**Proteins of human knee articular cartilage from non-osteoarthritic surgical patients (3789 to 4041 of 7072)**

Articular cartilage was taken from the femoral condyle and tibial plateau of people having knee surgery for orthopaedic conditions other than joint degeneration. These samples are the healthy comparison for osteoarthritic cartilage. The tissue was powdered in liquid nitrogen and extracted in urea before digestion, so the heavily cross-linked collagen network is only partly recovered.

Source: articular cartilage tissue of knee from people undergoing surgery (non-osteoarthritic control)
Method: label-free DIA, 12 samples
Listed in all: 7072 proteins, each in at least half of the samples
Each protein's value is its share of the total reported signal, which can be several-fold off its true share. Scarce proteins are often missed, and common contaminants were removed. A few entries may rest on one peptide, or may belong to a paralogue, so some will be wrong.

| Rank | Gene | Protein id | Share (ppm) |
| --- | --- | --- | --- |
| 3789 | DIAPH2 | O60879 | 14 |
| 3790 | EXOC8 | Q8IYI6 | 14 |
| 3791 | BCL2 | P10415 | 14 |
| 3792 | ITSN1 | Q15811 | 14 |
| 3793 | MAP2K6 | P52564 | 14 |
| 3794 | CCNDBP1 | O95273 | 14 |
| 3795 | ANKHD1 | Q8IWZ3 | 14 |
| 3796 | CPE | P16870 | 14 |
| 3797 | ZNF512 | Q96ME7 | 14 |
| 3798 | SRPK1 | Q96SB4 | 14 |
| 3799 | NUP155 | O75694 | 14 |
| 3800 | MRPL44 | Q9H9J2 | 14 |
| 3801 | MARVELD1 | Q9BSK0 | 14 |
| 3802 | CBL | P22681 | 14 |
| 3803 | RIPK1 | Q13546 | 14 |
| 3804 | DOLPP1 | Q86YN1 | 14 |
| 3805 | RBM34 | P42696 | 14 |
| 3806 | ALCAM | Q13740 | 14 |
| 3807 | SELPLG | Q14242 | 14 |
| 3808 | CD2AP | Q9Y5K6 | 14 |
| 3809 | CLN6 | Q9NWW5 | 14 |
| 3810 | LIFR | P42702 | 14 |
| 3811 | ACAP2 | Q15057 | 14 |
| 3812 | UTP14A | Q9BVJ6 | 14 |
| 3813 | FNDC3A | Q9Y2H6 | 14 |
| 3814 | NUP62 | P37198 | 14 |
| 3815 | STK25 | O00506 | 14 |
| 3816 | NCK1 | P16333 | 14 |
| 3817 | ADAMTSL4 | Q6UY14 | 14 |
| 3818 | SGMS2 | Q8NHU3 | 14 |
| 3819 | C1GALT1C1 | Q96EU7 | 14 |
| 3820 | TGFB1I1 | O43294 | 14 |
| 3821 | FMR1 | Q06787 | 14 |
| 3822 | ITGA2 | P17301 | 14 |
| 3823 | ABR | Q12979 | 14 |
| 3824 | DNAJC1 | Q96KC8 | 14 |
| 3825 | SRA1 | Q9HD15 | 14 |
| 3826 | DENND2B | P78524 | 14 |
| 3827 | PDLIM3 | Q53GG5 | 14 |
| 3828 | OXSM | Q9NWU1 | 14 |
| 3829 | NEDD4 | P46934 | 14 |
| 3830 | NLN | Q9BYT8 | 14 |
| 3831 | SCD | O00767 | 14 |
| 3832 | RRP12 | Q5JTH9 | 14 |
| 3833 | DOK2 | O60496 | 14 |
| 3834 | SURF1 | Q15526 | 14 |
| 3835 | GTPBP1 | O00178 | 14 |
| 3836 | GDF5 | P43026 | 14 |
| 3837 | ALG1 | Q9BT22 | 14 |
| 3838 | SLC12A4 | Q9UP95 | 14 |
| 3839 | FITM2 | Q8N6M3 | 14 |
| 3840 | BCKDHB | P21953 | 14 |
| 3841 | HPF1 | Q9NWY4 | 14 |
| 3842 | C2CD2 | Q9Y426 | 14 |
| 3843 | VPS52 | Q8N1B4 | 14 |
| 3844 | OPLAH | O14841 | 14 |
| 3845 | FHOD1 | Q9Y613 | 14 |
| 3846 | CIAPIN1 | Q6FI81 | 14 |
| 3847 | IGBP1 | P78318 | 14 |
| 3848 | TATDN1 | Q6P1N9 | 14 |
| 3849 | CDC42BPB | Q9Y5S2 | 14 |
| 3850 | DCLK1 | O15075 | 13 |
| 3851 | ADAM22 | Q9P0K1 | 13 |
| 3852 | HDAC6 | Q9UBN7 | 13 |
| 3853 | ZNF598 | Q86UK7 | 13 |
| 3854 | CALB2 | P22676 | 13 |
| 3855 | ARHGEF6 | Q15052 | 13 |
| 3856 | RABL6 | Q3YEC7 | 13 |
| 3857 | TGOLN2 | O43493 | 13 |
| 3858 | ST3GAL6 | Q9Y274 | 13 |
| 3859 | ALG2 | Q9H553 | 13 |
| 3860 | KIF13A | Q9H1H9 | 13 |
| 3861 | PNPLA2 | Q96AD5 | 13 |
| 3862 | BCLAF1 | Q9NYF8 | 13 |
| 3863 | NAA10 | P41227 | 13 |
| 3864 | KCTD4 | Q8WVF5 | 13 |
| 3865 | DOCK11 | Q5JSL3 | 13 |
| 3866 | IL1RAP | Q9NPH3 | 13 |
| 3867 | RNF123 | Q5XPI4 | 13 |
| 3868 | RBBP5 | Q15291 | 13 |
| 3869 | BCL2L13 | Q9BXK5 | 13 |
| 3870 | ECPAS | Q5VYK3 | 13 |
| 3871 | LAMA2 | P24043 | 13 |
| 3872 | CLNS1A | P54105 | 13 |
| 3873 | MRPL34 | Q9BQ48 | 13 |
| 3874 | LRRC17 | Q8N6Y2 | 13 |
| 3875 | PHF2 | O75151 | 13 |
| 3876 | PTPN12 | Q05209 | 13 |
| 3877 | QSOX2 | Q6ZRP7 | 13 |
| 3878 | FKBP8 | Q14318 | 13 |
| 3879 | MYO1G | B0I1T2 | 13 |
| 3880 | CAD | P27708 | 13 |
| 3881 | NLRC3 | Q7RTR2 | 13 |
| 3882 | GRSF1 | Q12849 | 13 |
| 3883 | FDXR | P22570 | 13 |
| 3884 | AFAP1L1 | Q8TED9 | 13 |
| 3885 | PPM1G | O15355 | 13 |
| 3886 | PUM1 | Q14671 | 13 |
| 3887 | PCTP | Q9UKL6 | 13 |
| 3888 | SURF6 | O75683 | 13 |
| 3889 | GPAA1 | O43292 | 13 |
| 3890 | SIAE | Q9HAT2 | 13 |
| 3891 | MRTO4 | Q9UKD2 | 13 |
| 3892 | NCOA5 | Q9HCD5 | 13 |
| 3893 | ACTBL2 | Q562R1 | 13 |
| 3894 | NMT2 | O60551 | 13 |
| 3895 | PARP9 | Q8IXQ6 | 13 |
| 3896 | ICMT | O60725 | 13 |
| 3897 | GATD1 | Q8NB37 | 13 |
| 3898 | RIGI | O95786 | 13 |
| 3899 | DPP9 | Q86TI2 | 13 |
| 3900 | MCM4 | P33991 | 13 |
| 3901 | DMD | P11532 | 13 |
| 3902 | HK2 | P52789 | 13 |
| 3903 | NCBP2 | P52298 | 13 |
| 3904 | TRMT61A | Q96FX7 | 13 |
| 3905 | MARCKSL1 | P49006 | 13 |
| 3906 | STAU1 | O95793 | 13 |
| 3907 | PHYHD1 | Q5SRE7 | 13 |
| 3908 | STX11 | O75558 | 13 |
| 3909 | EXOC3 | O60645 | 13 |
| 3910 | FDFT1 | P37268 | 13 |
| 3911 | KCNAB2 | Q13303 | 13 |
| 3912 | CLN5 | O75503 | 13 |
| 3913 | SATB2 | Q9UPW6 | 13 |
| 3914 | CHM | P24386 | 13 |
| 3915 | NUP98 | P52948 | 13 |
| 3916 | EEPD1 | Q7L9B9 | 13 |
| 3917 | SRPK2 | P78362 | 13 |
| 3918 | UBE4B | O95155 | 13 |
| 3919 | ITGB4 | P16144 | 13 |
| 3920 | RBX1 | P62877 | 13 |
| 3921 | TMEM201 | Q5SNT2 | 13 |
| 3922 | GAPVD1 | Q14C86 | 13 |
| 3923 | OGFOD3 | Q6PK18 | 13 |
| 3924 | MAN2C1 | Q9NTJ4 | 13 |
| 3925 | SPART | Q8N0X7 | 13 |
| 3926 | GCLM | P48507 | 13 |
| 3927 | HS3ST3B1 | Q9Y662 | 13 |
| 3928 | CASP7 | P55210 | 13 |
| 3929 | CLSTN1 | O94985 | 13 |
| 3930 | PLBD1 | Q6P4A8 | 13 |
| 3931 | PSTPIP1 | O43586 | 13 |
| 3932 | GNL2 | Q13823 | 13 |
| 3933 | CEMIP2 | Q9UHN6 | 13 |
| 3934 | COPS8 | Q99627 | 13 |
| 3935 | JAK2 | O60674 | 13 |
| 3936 | PPP1R8 | Q12972 | 13 |
| 3937 | PCBD2 | Q9H0N5 | 13 |
| 3938 | RASA1 | P20936 | 13 |
| 3939 | NELFCD | Q8IXH7 | 13 |
| 3940 | BPHL | Q86WA6 | 13 |
| 3941 | NEBL | O76041 | 13 |
| 3942 | PPAN | Q9NQ55 | 13 |
| 3943 | ACADSB | P45954 | 13 |
| 3944 | RAB6B | Q9NRW1 | 13 |
| 3945 | SLAIN2 | Q9P270 | 13 |
| 3946 | HMGN1 | P05114 | 13 |
| 3947 | ADGRG2 | Q8IZP9 | 13 |
| 3948 | MMAA | Q8IVH4 | 13 |
| 3949 | RABGEF1 | Q9UJ41 | 13 |
| 3950 | IFIT3 | O14879 | 13 |
| 3951 | UFSP2 | Q9NUQ7 | 13 |
| 3952 | PTRHD1 | Q6GMV3 | 13 |
| 3953 | GPR89A/GPR89B | B7ZAQ6 | 13 |
| 3954 | TMEM168 | Q9H0V1 | 13 |
| 3955 | TOR1AIP2 | Q8NFQ8 | 13 |
| 3956 | BBS2 | Q9BXC9 | 13 |
| 3957 | PLEKHA6 | Q9Y2H5 | 13 |
| 3958 | DDX46 | Q7L014 | 13 |
| 3959 | DOCK2 | Q92608 | 13 |
| 3960 | TTC1 | Q99614 | 13 |
| 3961 | PPP6R3 | Q5H9R7 | 13 |
| 3962 | UBE2F | Q969M7 | 13 |
| 3963 | POLR1C | O15160 | 13 |
| 3964 | CASP8 | Q14790 | 13 |
| 3965 | WDR37 | Q9Y2I8 | 13 |
| 3966 | PTPRS | Q13332 | 13 |
| 3967 | CHAMP1 | Q96JM3 | 13 |
| 3968 | IDUA | P35475 | 13 |
| 3969 | SEMA3C | Q99985 | 13 |
| 3970 | DDR2 | Q16832 | 13 |
| 3971 | GDE1 | Q9NZC3 | 13 |
| 3972 | IGKV1-37/IGKV1D-37 | A0A075B6S9 | 13 |
| 3973 | BNIP3L | O60238 | 13 |
| 3974 | METTL16 | Q86W50 | 13 |
| 3975 | TRADD | Q15628 | 13 |
| 3976 | CHMP4A | Q9BY43 | 13 |
| 3977 | ANGPTL5 | Q86XS5 | 13 |
| 3978 | NUDT2 | P50583 | 13 |
| 3979 | URI1 | O94763 | 12 |
| 3980 | PTPRA | P18433 | 12 |
| 3981 | MAN2A1 | Q16706 | 12 |
| 3982 | BAG5 | Q9UL15 | 12 |
| 3983 | CTPS1 | P17812 | 12 |
| 3984 | TOMM40L | Q969M1 | 12 |
| 3985 | SCAMP1 | O15126 | 12 |
| 3986 | C8orf82 | Q6P1X6 | 12 |
| 3987 | IRF2 | P14316 | 12 |
| 3988 | TBC1D9B | Q66K14 | 12 |
| 3989 | F5 | P12259 | 12 |
| 3990 | HSPBP1 | Q9NZL4 | 12 |
| 3991 | METRN | Q9UJH8 | 12 |
| 3992 | NUDCD1 | Q96RS6 | 12 |
| 3993 | DGAT1 | O75907 | 12 |
| 3994 | KIFBP | Q96EK5 | 12 |
| 3995 | MLH1 | P40692 | 12 |
| 3996 | CCN3 | P48745 | 12 |
| 3997 | OTULIN | Q96BN8 | 12 |
| 3998 | MKRN2 | Q9H000 | 12 |
| 3999 | FGF7 | P21781 | 12 |
| 4000 | WIPF1 | O43516 | 12 |
| 4001 | COL5A3 | P25940 | 12 |
| 4002 | MBD1 | Q9UIS9 | 12 |
| 4003 | PHIP | Q8WWQ0 | 12 |
| 4004 | RMC1 | Q96DM3 | 12 |
| 4005 | DGKA | P23743 | 12 |
| 4006 | GGCX | P38435 | 12 |
| 4007 | MRPS26 | Q9BYN8 | 12 |
| 4008 | TBCEL | Q5QJ74 | 12 |
| 4009 | RXRB | P28702 | 12 |
| 4010 | DYNC1I1 | O14576 | 12 |
| 4011 | LPGAT1 | Q92604 | 12 |
| 4012 | SNW1 | Q13573 | 12 |
| 4013 | PFDN5 | Q99471 | 12 |
| 4014 | VPS50 | Q96JG6 | 12 |
| 4015 | CNOT1 | A5YKK6 | 12 |
| 4016 | CD38 | P28907 | 12 |
| 4017 | FAM20C | Q8IXL6 | 12 |
| 4018 | MAP7D3 | Q8IWC1 | 12 |
| 4019 | SLC7A2 | P52569 | 12 |
| 4020 | UBE2O | Q9C0C9 | 12 |
| 4021 | TRA2A | Q13595 | 12 |
| 4022 | ARL6IP4 | Q66PJ3 | 12 |
| 4023 | RBM22 | Q9NW64 | 12 |
| 4024 | FGFR2 | P21802 | 12 |
| 4025 | CPSF3 | Q9UKF6 | 12 |
| 4026 | RAPH1 | Q70E73 | 12 |
| 4027 | ROR1 | Q01973 | 12 |
| 4028 | RNASET2 | O00584 | 12 |
| 4029 | TACC1 | O75410 | 12 |
| 4030 | PYCR1 | P32322 | 12 |
| 4031 | RBM12B | Q8IXT5 | 12 |
| 4032 | FAM210B | Q96KR6 | 12 |
| 4033 | BABAM1 | Q9NWV8 | 12 |
| 4034 | UVRAG | Q9P2Y5 | 12 |
| 4035 | CLIP2 | Q9UDT6 | 12 |
| 4036 | SULF1 | Q8IWU6 | 12 |
| 4037 | STXBP2 | Q15833 | 12 |
| 4038 | ABCD3 | P28288 | 12 |
| 4039 | UACA | Q9BZF9 | 12 |
| 4040 | GDAP2 | Q9NXN4 | 12 |
| 4041 | ORMDL3 | Q8N138 | 12 |